**Bos taurus TAGLN Transgelin**

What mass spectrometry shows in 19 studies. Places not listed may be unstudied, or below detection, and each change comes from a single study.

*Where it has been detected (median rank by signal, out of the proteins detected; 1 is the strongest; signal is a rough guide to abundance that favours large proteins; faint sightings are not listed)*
  granulosa cells	rank 25 of 4100 (1 study)
  soft palate epithelial cells (Bos taurus with Foot-and-mouth disease virus)	rank 41 of 2400 (1 study)
  endometrial epithelial cells	rank 35 of 1700 (1 study)
  submandibular gland	rank 88 of 3100 (1 study)
  kidney	rank 190 of 5200 (1 study)
  arcuate nucleus	rank 190 of 4300 (1 study)
  testis	rank 250 of 4400 (1 study)
  foodcrust	rank 66 of 230 (1 study)
  corpus luteum	rank 220 of 1700 (1 study)
  rumen epithelium	rank 290 of 3000 (1 study)
  myoblasts	rank 520 of 4800 (1 study)
  cerebral cortex	rank 310 of 1200 (1 study)
  rumen wall	rank 220 of 560 (1 study)
  anterior pituitary	rank 700 of 3800 (1 study)
  embryo	rank 480 of 1700 (1 study)
  skeletal muscle	rank 490 of 940 (1 study)
  MDBK cells	rank 1400 of 3100 (1 study)
  MDBK cells (Bos taurus with Caprine alphaherpesvirus 1)	rank 1400 of 3100 (1 study)

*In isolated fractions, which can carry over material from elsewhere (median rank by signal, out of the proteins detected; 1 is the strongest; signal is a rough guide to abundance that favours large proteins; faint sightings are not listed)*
  oviduct, decellularized extracellular matrix	rank 100 of 2500 (1 study)
  ovarian medulla, decellularized extracellular matrix	rank 140 of 2200 (1 study)
  ovarian cortex, decellularized extracellular matrix	rank 220 of 1900 (1 study)
  endometrium, decellularized extracellular matrix	rank 470 of 1900 (1 study)
  heart, mitochondria	rank 790 of 3500 (1 study)

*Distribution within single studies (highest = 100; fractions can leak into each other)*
  oviduct decellularized extracellular matrix 100, ovarian medulla decellularized extracellular matrix 74, ovarian cortex decellularized extracellular matrix 32, endometrium decellularized extracellular matrix 10

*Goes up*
  corpus luteum of German Fleckvieh dairy cows; estrous cycle day >18 vs day 13-17 (regression): 1.9x (n=8)
  primary bovine myoblast lines derived from skeletal muscle and expanded in culture; conventional differentiation medium vs undifferentiated myoblasts in myoblast medium: 1.5x (n=2)

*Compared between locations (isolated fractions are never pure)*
  Bos taurus decellularized extracellular matrix; endometrium vs oviduct: 8.3x lower (n=10)
  Bos taurus decellularized extracellular matrix; ovarian cortex vs ovarian medulla: 2x lower (n=10)